## Fatty acid composition of liver from vehicle-treated wild-type C57BL/6 mice at 48 hours

Livers were collected from young adult male wild-type C57BL/6 mice 48 hours after an intraperitoneal injection of vehicle. These animals are the controls for mice given TCPOBOP, a potent synthetic agonist of the constitutive androstane receptor (CAR, Nr1i3). CAR is a nuclear receptor that controls drug metabolism and also influences glucose and lipid metabolism. Fatty acids and cholesterol were measured by gas chromatography–mass spectrometry.

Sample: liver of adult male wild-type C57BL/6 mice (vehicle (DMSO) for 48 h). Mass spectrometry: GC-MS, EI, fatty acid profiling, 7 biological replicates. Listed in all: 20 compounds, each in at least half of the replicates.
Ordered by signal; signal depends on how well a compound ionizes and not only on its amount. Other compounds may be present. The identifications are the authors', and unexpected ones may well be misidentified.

rank	compound
1	Palmitic acid
2	Stearic acid
3	FA 20:4
4	FA 22:6
5	Oleic acid
6	Cholesterol
7	FA 18:1
8	FA 20:3
9	FA 22:0
10	FA 20:5
11	FA 15:0
12	FA 24:0
13	FA 16:1
14	FA 22:4
15	FA 17:0
16	Arachidic acid
17	FA 20:1
18	FA 20:2
19	FA 23:0
20	FA 18:3

Palmitic and stearic acids lead the profile, followed by an 18:2 species (almost certainly linoleic acid), arachidonic acid (20:4) and docosahexaenoic acid (22:6), the mix typical of liver membrane phospholipids. Oleic acid is listed separately from a second 18:1 isomer, probably cis-vaccenic acid. The essential omega-6 and omega-3 fatty acids come from the diet.